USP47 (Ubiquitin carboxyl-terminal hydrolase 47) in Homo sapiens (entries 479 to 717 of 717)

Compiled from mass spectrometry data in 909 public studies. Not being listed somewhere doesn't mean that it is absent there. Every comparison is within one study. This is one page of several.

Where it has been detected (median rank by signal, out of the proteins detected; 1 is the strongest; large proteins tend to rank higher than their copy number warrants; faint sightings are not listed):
• mature monocyte-derived dendritic cells	no. 2400 of 3800 (1 study)
• A431 cells	no. 3400 of 8000 (2 studies, 2800 to 4100)
• monocyte-derived mature dendritic cells (Homo sapiens with Human alphaherpesvirus 1)	no. 2400 of 3900 (1 study)
• ME-1 cells	no. 3000 of 5800 (1 study)
• HT-29 cells	no. 3500 of 8300 (4 studies, 1500 to 3800)
• pancreatic islets	no. 2700 of 4700 (3 studies, 1200 to 2900)
• cerebral cortex	no. 2900 of 5500 (4 studies, 2500 to 3400)
• liver metastasis	no. 3300 of 7000 (1 study)
• colon goblet cells	no. 3200 of 6800 (1 study)
• peripheral blood leukemia cells	no. 2900 of 5600 (3 studies, 2500 to 3200)
• low-density neutrophils	no. 2200 of 3200 (1 study)
• glioblastoma stem cells	no. 2300 of 3400 (1 study)
• pancreas	no. 3100 of 6200 (3 studies, 2300 to 3100)
• vertebra	no. 3000 of 5700 (1 study)
• UPMM3 cells	no. 2200 of 3200 (1 study)
• LPS141 cells	no. 3200 of 6600 (1 study)
• heart	no. 2400 of 3600 (2 studies, 1800 to 3000)
• OVCAR-3 cells	no. 3700 of 8700 (2 studies, 3200 to 4200)
• HPNE cells	no. 2800 of 4900 (1 study)
• SK-N-SH cells (Homo sapiens with Severe acute respiratory syndrome coronavirus 2)	no. 2700 of 4600 (1 study)
• endothelial colony forming cells	no. 3700 of 8300 (1 study)
• liver sinusoidal endothelial cells	no. 3300 of 6800 (1 study)
• ovarian carcinoma	no. 2700 of 4400 (1 study)
• HEK293 Flp-In cells	no. 3700 of 8400 (1 study)
• monocytes	no. 2500 of 3900 (1 study)
• proximal tubular epithelial cells	no. 3200 of 6400 (1 study)
• HMC3 cells	no. 3700 of 8100 (2 studies, 2200 to 5100)
• colorectal tumor	no. 3700 of 8000 (2 studies, 3600 to 3700)
• HCC1937 cells	no. 2600 of 4100 (1 study)
• monocyte-derived macrophages	no. 3100 of 5800 (3 studies, 2400 to 3500)
• skin tumor	no. 3300 of 6500 (1 study)
• CaOV3 cells	no. 2900 of 5000 (1 study)
• A549-ACE2 cells	no. 3100 of 5700 (3 studies, 1100 to 3400)
• T-REx-293 cells	no. 3500 of 7100 (2 studies, 2900 to 4100)
• Ishikawa cells	no. 3400 of 6800 (1 study)
• Flp-In 293 cells	no. 3600 of 7700 (1 study)
• subcutaneous adipose tissue	no. 2900 of 4800 (2 studies, 2400 to 3300)
• choroid plexus organoids	no. 3300 of 6300 (1 study)
• tumor pericytes	no. 3100 of 5600 (1 study)
• endothelial cells	no. 2800 of 4300 (1 study)
• LUHMES cells	no. 2900 of 4700 (2 studies, 2500 to 3400)
• peripheral blood AML blasts	no. 3200 of 5500 (1 study)
• OCI-AML3 cells	no. 2800 of 4300 (3 studies, 2000 to 2900)
• KM12 cells	no. 3200 of 5500 (2 studies, 2400 to 4000)
• LGG275 astrocytoma cells	no. 3100 of 5300 (1 study)
• prostate cancer organoids	no. 3600 of 7100 (1 study)
• HPAC cells	no. 3400 of 6100 (1 study)
• A549-ACE2 cells (Homo sapiens with Severe acute respiratory syndrome coronavirus 2)	no. 3200 of 5700 (3 studies, 1000 to 3500)
• AC16 cells	no. 3500 of 6500 (2 studies, 3300 to 3600)
• N/TERT keratinocytes	no. 3000 of 4700 (1 study)
• microglia	no. 3700 of 7200 (1 study)
• IMR-90 cells	no. 3800 of 7500 (1 study)
• trophectoderm-like cells	no. 4100 of 8600 (1 study)
• dentate gyrus	no. 3100 of 4900 (1 study)
• HUVEC-CS cells	no. 3400 of 5900 (1 study)
• valve interstitial cells	no. 3800 of 7600 (1 study)
• transplanted colon organoids	no. 3600 of 6700 (1 study)
• skin-derived mast cells	no. 2800 of 4100 (1 study)
• gastric cancer cell lines	no. 3900 of 7500 (1 study)
• BE(2)-C cells	no. 3300 of 5400 (2 studies, 2200 to 4500)
• acute myeloid leukemia cells	no. 3000 of 4300 (1 study)
• LP-1 cells	no. 4100 of 8100 (1 study)
• LX-2 cells	no. 3900 of 7300 (2 studies, 2700 to 5100)
• A549-ACE2 cells (Homo sapiens with Severe acute respiratory syndrome-related coronavirus)	no. 3400 of 5700 (1 study)
• thoracic aorta	no. 3800 of 6800 (1 study)
• kidney tubules	no. 3200 of 5000 (1 study)
• kidney	no. 3100 of 4500 (3 studies, 2600 to 3100)
• cultured adipocytes	no. 3600 of 6000 (1 study)
• iPSC-derived cardiomyocytes	no. 3800 of 6500 (3 studies, 2500 to 4500)
• gingival fibroblasts (Homo sapiens with Human alphaherpesvirus 1)	no. 3400 of 5200 (1 study)
• skull	no. 3300 of 5100 (1 study)
• colorectal adenoma	no. 3400 of 5200 (2 studies, 3300 to 3400)
• tonsil	no. 3300 of 5000 (1 study)
• SK-MEL-2 cells	no. 3800 of 6600 (1 study)
• LS174T cells	no. 3700 of 6000 (1 study)
• KM12SM cells	no. 3900 of 6700 (1 study)
• Merkel cell carcinoma xenograft tumor (Homo sapiens with Mus musculus)	no. 4900 of 11000 (1 study)
• hepatic stellate cells	no. 3800 of 6400 (1 study)
• KM12C cells	no. 3900 of 6800 (1 study)
• HPAF-II cells	no. 3400 of 4900 (1 study)
• hESC-derived organoids	no. 4100 of 7200 (1 study)
• HMy2.C1R cells	no. 4200 of 7700 (1 study)
• pancreatic stroma	no. 3500 of 5300 (1 study)
• myotubes	no. 3400 of 4800 (1 study)
• craniopharyngioma	no. 3500 of 5300 (1 study)
• Flp-In T-REx 293 cells	no. 4500 of 8300 (1 study)
• AMO-1 cells	no. 3600 of 5300 (1 study)
• NCI-H2030 cells	no. 3700 of 5600 (2 studies, 3300 to 4100)
• DAOY cells	no. 3900 of 5900 (2 studies, 3200 to 4600)
• SCaBER cells	no. 3700 of 5400 (1 study)
• interventricular septum	no. 3800 of 5400 (1 study)
• A375R cells	no. 3900 of 5600 (1 study)
• OV231 cells	no. 4500 of 7200 (1 study)
• colon cancer cells	no. 4200 of 6100 (1 study)
• jejunal enteroids	no. 4500 of 6700 (1 study)
• EBC-1 cells	no. 4700 of 7100 (1 study)

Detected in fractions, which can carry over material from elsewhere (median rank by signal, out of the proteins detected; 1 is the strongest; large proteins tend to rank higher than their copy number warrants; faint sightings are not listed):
• HEK293 cells, nucleoplasm	no. 71 of 4000 (1 study)
• fibroblasts, cytosol	no. 270 of 6100 (1 study)
• fibroblasts, cytosol (Homo sapiens with Murine respirovirus)	no. 280 of 5900 (1 study)
• MDA-MB-231 cells, sheddome supernatant	no. 390 of 2100 (1 study)
• PC-3 cells, extracellular vesicles	no. 540 of 3600 (1 study)
• Jurkat cells, extracellular vesicles	no. 690 of 4600 (1 study)
• SW480 cells, extracellular vesicles	no. 520 of 2000 (1 study)
• C-33 A cells, cytoplasm	no. 650 of 2300 (1 study)
• spinal cord, synaptoneurosomes	no. 1100 of 5500 (1 study)
• K562 cells, NP-40-soluble fraction	no. 1100 of 5400 (1 study)
• Huh7 cells, cytoplasm	no. 1200 of 5700 (1 study)
• angular gyrus, sarkosyl-insoluble fraction	no. 1400 of 7500 (1 study)
• fibroblasts, organelles (Homo sapiens with Murine respirovirus)	no. 1400 of 6700 (1 study)
• fibroblasts, organelles	no. 1500 of 6700 (1 study)
• BLaER1 cells, chromatin	no. 1400 of 4800 (1 study)

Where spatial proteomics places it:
• cytosol	U2OS cells, Flp-In 293 cells, HFFF2 cells, HEK293 cells, SGBS adipocytes, SGBS preadipocytes, iNeurons, CFBE41o- cells, A549 cells

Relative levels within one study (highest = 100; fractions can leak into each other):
• HCC1187 cells 100, SK-BR-3 cells 72, LCC2 cells 62, MCF7 cells 59, down to HCC70 cells 39
• BT-20 cells 100, CAL-51 cells 81, HCC1143 cells 76, HCC1419 cells 75, down to SUM149PT cells 54
• SUM185PE cells 100, MDA-MB-231 cells 72, BT-549 cells 56, HCC1599 cells 51, down to HCC1937 cells 45
• foreskin fibroblasts 100, embryoid bodies 71, induced pluripotent stem cells 53
• OCI-AML3 cells 100, SKM-1 cells 92, OCI-AML2 cells 91, EOL-1 cells 88, down to PLB-985 cells 50
• TT cells 100, COR-L24 cells 63, SU.86.86 cells 29, KYSE-270 cells 23
• RPE1 cells 100, U2OS cells 94, HEK293T cells 69, HCT116 cells 39
• HLF cells 100, SNU-182 cells 96, HLE cells 96, Hep3B cells 65, down to PLC/PRF/5 cells 36
• NCI-H1975 cells 100, BLM cells 84, Jurkat cells 69, SK-MEL-147 cells 60, down to NCI-H2030 cells 29
• Panc 10.05 cells 100, PANC-1 cells 86, AsPC-1 cells 85, SW1990 cells 62, down to HPAC cells 21
• Jurkat cells 100, K562 cells 84, U2OS cells 63, HEK293 cells 51, down to HepG2 cells 18
• HLF cells 100, SNU-182 cells 97, HLE cells 96, Hep3B cells 65, down to PLC/PRF/5 cells 36
• SK-OV-3 cells 100, IGROV1 cells 77, NIH:OVCAR-3 cells 63, JHOC-5 cells 61, down to CaOV3 cells 26
• fractions of HEK293T cells: whole 100, microsomes 74, REEP5-positive ER membrane vesicles 28

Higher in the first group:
• human Calu-3 cells; SARS-CoV-2 infection (24 h) vs mock: 1.5x (n=3)
• human cerebral organoids derived from stem cells; day 25 vs day 0 of differentiation: 1.3x (n=4)
• human cerebral organoids derived from stem cells; day 43 vs day 0 of differentiation: 1.6x (n=4)
• human cerebral organoids derived from stem cells; day 70 vs day 0 of differentiation: 1.6x (n=4)
• human cerebral organoids derived from stem cells; day 120 vs day 0 of differentiation: 1.5x (n=4)
• 10-week cortical organoids differentiated from human induced pluripotent stem cells vs human induced pluripotent stem cells (UCLiOO017-A-1 line); cortical organoids (IDMA medium) vs undifferentiated iPSCs: 2.1x (n=3)
• 10-week cortical organoids differentiated from human induced pluripotent stem cells vs human induced pluripotent stem cells (UCLiOO017-A-1 line); cortical organoids (BrainPhys medium) vs undifferentiated iPSCs: 2x (n=3)
• embryoid bodies differentiated from human hi12 iPSCs vs human hi12 induced pluripotent stem cells; embryoid bodies vs iPSCs: 1.3x (n=3)
• embryoid bodies differentiated from human HS980 embryonic stem cells vs human HS980 embryonic stem cells; embryoid body differentiation vs undifferentiated stem cells: 1.4x (n=3)
• FACS-sorted erythroid cells from in vitro differentiation of human CD34+ hematopoietic stem and progenitor cells; orthochromatic stage vs polychromatophilic stage: 1.5x (n=4)
• esophageal biopsies from humans; Barrett's esophagus vs normal esophagus: 1.8x (n=5)
• proliferative early-passage human IMR90 lung fibroblasts; DMAG-17 (3 days) vs untreated: 1.5x (n=3)
• human hiPSC-derived Ngn2-induced neurons vs human hiPSCs; Ngn2-induced neurons (18 days) vs hiPSCs: 3.8x (n=2)
• H9 human embryonic stem cells differentiating into induced neurons by NGN2 induction; day 1 vs day 0 of neuronal differentiation: 1.6x (n=2)
• H9 human embryonic stem cells differentiating into induced neurons by NGN2 induction; day 2 vs day 0 of neuronal differentiation: 1.9x (n=2)
• H9 human embryonic stem cells differentiating into induced neurons by NGN2 induction; day 4 vs day 0 of neuronal differentiation: 2.3x (n=2)
• H9 human embryonic stem cells differentiating into induced neurons by NGN2 induction; day 6 vs day 0 of neuronal differentiation: 2.4x (n=2); this study has 3 more such comparisons
• human iPSC-derived NGN2-induced glial-free excitatory neurons (igNeurons) differentiated from iPSCs; 9 days of differentiation vs undifferentiated iPSCs: 2.3x (n=3)
• human iPSC-derived NGN2-induced glial-free excitatory neurons (igNeurons) differentiated from iPSCs; day 40 neurons vs undifferentiated iPSCs: 2.3x (n=3)
• human iPSC-derived cells carrying doxycycline-inducible NGN2, cultured feeder-free; day 7 of neuronal induction vs undifferentiated iPSCs: 2.4x (n=3)
• human iPSC-derived cells carrying doxycycline-inducible NGN2, cultured feeder-free; day 14 of neuronal induction vs undifferentiated iPSCs: 2.5x (n=3)
• human iPSC-derived cardiomyocytes; day 60 vs day 5 of maturation, wild type: 2.1x (n=3)
• human iPSC-derived endothelial cells vs human induced pluripotent stem cells; iPSC-derived endothelial cells (day 21) vs undifferentiated iPSCs: 2.6x (n=3)
• human induced pluripotent stem cells differentiated into keratinocytes in culture; day 17 of differentiation vs day 0: 2.8x (n=5)
• human KOLF2.1J iPSCs differentiated into neurons in culture; day 3 of neuronal differentiation vs undifferentiated iPSCs: 2.2x (n=5)
• human KOLF2.1J iPSCs differentiated into neurons in culture; day 7 of neuronal differentiation vs undifferentiated iPSCs: 1.9x (n=5)
• human KOLF2.1J iPSCs differentiated into neurons in culture; day 10 of neuronal differentiation vs undifferentiated iPSCs: 2x (n=5)
• human KOLF2.1J iPSCs differentiated into neurons in culture; day 14 of neuronal differentiation vs undifferentiated iPSCs: 1.9x (n=5); this study has 2 more such comparisons
• human NGN3-inducible iPSC-derived neurons (NGN3m line) differentiated in culture; day 3 vs day 0 of doxycycline-induced NGN3 differentiation: 1.9x (n=3)
• human NGN3-inducible iPSC-derived neurons (NGN3m line) differentiated in culture; day 5 vs day 0 of doxycycline-induced NGN3 differentiation: 2.2x (n=3)
• immortalized human KM155C25 skeletal muscle satellite cells; differentiation day 4 (96 h) vs proliferating myoblasts (day -1): 1.3x (n=3)
• human RD embryonal rhabdomyosarcoma cells; STAU1 knockdown vs control: 1.7x (n=3)
• human SH-SY5Y neuroblastoma cells; differentiated vs undifferentiated, wild type: 1.8x (n=3)
• sonicate fluid from arthroplasty components removed at revision surgery from people; periprosthetic joint infection vs non-infectious arthroplasty failure: 2.5x (n=24)
• human pluripotent stem cells differentiating into cerebral organoids; 4 days vs 0 min of differentiation: 1.5x (n=4)
• human pluripotent stem cells differentiating into cerebral organoids; 8 days vs 0 min of differentiation: 2x (n=4)
• human SW620 colorectal adenocarcinoma cells; Pladienolide B (1.5 nM, 48 h) vs untreated: 1.4x (n=3)
• human naive pluripotent stem cells differentiated in 2D culture toward trophectoderm; 2% DMSO vs N2B27 medium without DMSO: 2.3x

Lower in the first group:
• human 22Rv1 prostate cancer cells expressing CRISPRi; PTGES3 CRISPRi knockdown vs control sgRNA: 1.8x (n=3)
• primary B cells isolated from human peripheral blood and cultured; EBV infection (4 days) vs uninfected: 1.5x (n=3)
• primary B cells isolated from human peripheral blood and cultured; EBV infection (7 days) vs uninfected: 1.6x (n=3)
• primary B cells isolated from human peripheral blood and cultured; EBV infection (14 days) vs uninfected: 1.4x (n=3)
• primary B cells isolated from human peripheral blood and cultured; EBV infection (28 days) vs uninfected: 1.4x (n=3)
• human BT-549 breast cancer cells vs human MCF-10A breast epithelial cells; BT-549 triple-negative breast cancer cells vs non-tumorigenic MCF-10A cells: 1.6x (n=9)
• microdissected parenchymal regions of pancreas from pancreatic ductal adenocarcinoma patients; neoplastic parenchyma vs histologically healthy acinar parenchyma: 3.3x (n=9)
• laser-microdissected epithelial cells from human fallopian tube lesions and high-grade serous carcinoma; invasive carcinoma vs FOXJ1-negative epithelium: 1.5x (n=6)
• human HCT116 colon cancer cells; 40 µM berberine vs DMSO control: quantified only in control (n=3, technical repeats)
• human induced pluripotent stem cells 201B7 vs human dermal fibroblasts HDF1388 in culture; iPSC 201B7 vs parental dermal fibroblasts: 2x (n=3)
• human K029A melanoma cells; chronic BRAF-inhibitor resistant vs parental, both DMSO-treated: 1.7x (n=3)
• formalin-fixed paraffin-embedded liver tissue from patients with hepatocellular carcinoma; lymphocyte-rich hepatocellular carcinoma vs adjacent normal tissue: 1.7x (n=13)
• human LM3 hepatocellular carcinoma cells; MALAT1 knockdown vs negative control: 1.5x (n=3)
• human OCI-Ly18 diffuse large B cell lymphoma cells; EZH2 inhibitor vs DMSO: 1.5x (n=4)
• human PaTu-8902 pancreatic cancer cells; 5 uM brequinar (24 h) vs DMSO: 1.5x (n=3)
• human PaTu-8902 pancreatic cancer cells; 500 nM brequinar (7 days) vs DMSO: 1.6x (n=3)
• human PaTu-8902 pancreatic cancer cells; 5 uM brequinar (7 days) vs DMSO: 1.6x (n=3)
• PMA-differentiated human THP-1 macrophages vs human THP-1 cells; PMA-differentiated M0 macrophages vs undifferentiated THP-1 monocytes: 2x (n=3)

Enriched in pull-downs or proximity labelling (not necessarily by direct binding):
• anti-HA pull-downs of lysate from human BT549 breast cancer cells; HA-Ub-PA probe pull-down vs no-probe control: 180x (n=2)
• streptavidin pull-downs of biotinylated proteins from human cells with doxycycline-inducible TurboID fusions; RAF1 catalytic domain-TurboID vs GFP-TurboID, both in full medium: 3.1x (n=3)
• streptavidin pull-downs of biotinylated proteins from human cells with doxycycline-inducible TurboID fusions; RAF1 catalytic domain-TurboID vs GFP-TurboID, both serum starved for 20 h: 2.7x (n=3)
• streptavidin pull-downs of biotinylated proteins from human cells with doxycycline-inducible TurboID fusions; RAF1 catalytic domain-TurboID vs GFP-TurboID, both amino acid starved for 30 min: 3.1x (n=3)
• human 293T cells expressing APEX2 alone or APEX2-tagged ER exit site components; APEX2-SEC12 vs APEX2 alone, in TECPR2 mutant cells: quantified only in MUT SEC12 (n=4)
• human 293T cells expressing APEX2 alone or APEX2-tagged ER exit site components; APEX2-SEC13 vs APEX2 alone, in TECPR2 mutant cells: quantified only in MUT SEC13 (n=4)
• human 293T cells expressing APEX2 alone or APEX2-tagged ER exit site components; APEX2-SEC16A vs APEX2 alone, in TECPR2 mutant cells: quantified only in MUT SEC16A (n=4)
• human 293T cells expressing APEX2 alone or APEX2-tagged ER exit site components; APEX2-SEC24A vs APEX2 alone, in TECPR2 mutant cells: quantified only in MUT SEC24A (n=4)
• human 293T cells expressing APEX2 alone or APEX2-tagged ER exit site components; APEX2-SEC31A vs APEX2 alone, in TECPR2 mutant cells: quantified only in MUT SEC31A (n=4)
• BioID1 streptavidin pull-downs from human HEK293T cells; BioID1-LRRK2 pull-down vs BioID1 tag alone: 2.8x (n=8)
• BioID2 streptavidin pull-downs from human HEK293T cells; BioID2-LRRK2 pull-down vs BioID2 tag alone: 5.4x (n=9)
• pull-downs from human HEK293T cells; SAD P protein S179P mutant pull-down vs negative control pull-down: quantified only in P SAD S179P (n=3)
• RNA-binding protein pull-downs from human Jurkat T cells co-incubated with EVs from RBE cells; EV RNA-tagged pull-down vs control, 3 h co-incubation: 5.1x (n=3)
• RNA-binding protein pull-downs from human Jurkat T cells co-incubated with EVs from RBE cells; EV RNA-tagged pull-down vs control, 5 h co-incubation: 11x (n=3)
• anti-HA pull-downs from human SH-SY5Y neuroblastoma cell lysates; HA-Ub-PA probe pull-down vs no-probe control: 190x (n=2)

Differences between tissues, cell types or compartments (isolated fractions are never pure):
• Homo sapiens cardiac progenitor cells extracellular vesicles; P1 subpopulation vs unfractionated bulk sEVs: 2.2x lower (n=4)
• small extracellular vesicles from human cardiac progenitor cell cultures, SEC-separated; P1 vs P2 subpopulation: 1.9x lower (n=4)
• Homo sapiens CD4+ T cells; nucleus vs cytosol, resting cells: 3.8x lower (n=3)
• Homo sapiens CD4+ T cells; membrane/organelle fraction vs cytosol, resting cells: 2.6x lower (n=3)
• cortical brain tissue of healthy adult humans; isolated cerebral vessels vs bulk cortical tissue: 3.5x lower (n=4)
• Homo sapiens; fibroblasts vs iPSCs: 1.9x higher (n=3)
• Homo sapiens; foreskin fibroblasts vs H9 embryonic stem cells: 1.5x higher (n=3)
• Homo sapiens; foreskin fibroblasts vs HS980 embryonic stem cells: 1.5x higher (n=3)
• Homo sapiens; HCT116 vs HCT15 cells, both with BSA vehicle: 3.1x lower (n=6)
• human HEK293T cells expressing cleavable epitope-tagged REEP5; microsomes vs cell lysate: 1.5x lower (n=3)
• Homo sapiens; HLE cells vs PH5CH hepatocytes: 1.8x higher (n=3)
• Homo sapiens; HT-29 cells vs iPSCs: 1.3x higher (n=3)
• Homo sapiens; HUVECs vs iPSCs: 2.5x higher (n=3)
• Homo sapiens iPSC-derived cortical neurons; neurites vs somata, wild-type ZNF804A: 2x higher (n=5)
• Homo sapiens; KURAMOCHI vs NIHOVCAR3 cells: 1.5x lower (n=6)
• Homo sapiens; KURAMOCHI vs CAOV3 cells: 1.6x higher (n=6)
• Homo sapiens; low-density vs normal-density neutrophils, both after surgery: 7.7x lower (n=4)
• human neural stem cells; nucleus vs whole cell input: 1.6x higher (n=4)
• human neural stem cells; nucleus vs cytosol: 1.8x higher (n=4)
• Homo sapiens; RKO cells vs iPSCs: 1.6x higher (n=3)

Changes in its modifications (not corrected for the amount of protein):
• S1013 and/or T1015 phosphorylation (Q96K76): human retinal pigment epithelial cells; USP7 inhibitor (4 h) vs untreated: 1.9x lower (n=2)
• S1013 and/or T1015 phosphorylation (Q96K76): human retinal pigment epithelial cells; okadaic acid vs untreated: 1.5x lower (n=3)
• S1017 phosphorylation (Q96K76): human PANC-1 pancreatic carcinoma cells; vvDD-IL2 vaccinia virus infection vs mock: 1.3x lower (n=4)
• S1025 phosphorylation (Q96K76): human BL-2 Burkitt lymphoma cells; 30 min anti-IgM stimulation vs unstimulated, both with DMSO solvent: 1.4x lower (n=2)
• S1025 phosphorylation (Q96K76): human PANC-1 pancreatic carcinoma cells; vvDD-IL2 vaccinia virus infection vs mock: 1.3x higher (n=4)
• S1353 phosphorylation (Q96K76): human NCI-H358 lung cancer cells; MRTX1257 (24 h) vs DMSO: 1.3x lower (n=4)
• S1353 phosphorylation (Q96K76): human SW837 colorectal cancer cells; MRTX1257 (24 h) vs DMSO: 1.4x lower (n=4)
• S832 phosphorylation (Q96K76): washed blood platelets from healthy adult volunteers; CRP-XL (10 µg/ml, 5 min) vs resting: 1.4x lower (n=5)
• S832 phosphorylation (Q96K76): human retinal pigment epithelial cells; okadaic acid vs untreated: 1.3x lower (n=3)
• S832 phosphorylation (Q96K76): human RPE1 epithelial cells; DYRK1B-SFB overexpression (doxycycline, 36 h) vs DYRK1B control line: 4.7x lower (n=2)
• S832 phosphorylation (Q96K76): human SW837 colorectal cancer cells; MRTX1257 (72 h) vs DMSO: 1.3x lower (n=4)
• S868 phosphorylation (Q96K76): human BT-474 cells; 10% serum (10 min) vs untreated: 2.7x lower (n=4)
• S868 phosphorylation (Q96K76): human cardiac myocytes (HCM) in culture; 10% serum (10 min) vs untreated: 1.6x lower (n=4)
• S910 phosphorylation (Q96K76): FACS-sorted erythroid cells from in vitro differentiation of human CD34+ hematopoietic stem and progenitor cells; orthochromatic stage vs polychromatophilic stage: 3.3x higher (n=4)
• S918 phosphorylation (Q96K76): human pluripotent stem cells differentiating into cerebral organoids; 8 days vs 0 min of differentiation: 3.3x higher (n=4)
• S933 phosphorylation (Q96K76): human 59M ovarian cancer cells; CT45 siRNA vs control siRNA, untreated: 2.1x lower (n=4)
• S933 phosphorylation (Q96K76): washed blood platelets from healthy adult volunteers; CRP-XL (10 µg/ml, 5 min) vs resting: 1.3x lower (n=5)
• T1015 phosphorylation (Q96K76): human SW837 colorectal cancer cells; MRTX1257 (72 h) vs DMSO: 1.7x higher (n=4)
• T932 phosphorylation (Q96K76): human pluripotent stem cells differentiating into cerebral organoids; 4 days vs 0 min of differentiation: 1.4x higher (n=4)
• T932 phosphorylation (Q96K76): human pluripotent stem cells differentiating into cerebral organoids; 8 days vs 0 min of differentiation: 1.5x higher (n=4)
• Y1363 phosphotyrosine (Q96K76): human TMD8 lymphoma cells expressing BTK; pirtobrutinib vs DMSO in wild-type BTK cells: 2.1x lower (n=2)
• Y1363 phosphotyrosine (Q96K76): human TMD8 lymphoma cells expressing BTK; pirtobrutinib vs DMSO in BTK L528W cells: 2.2x lower (n=3)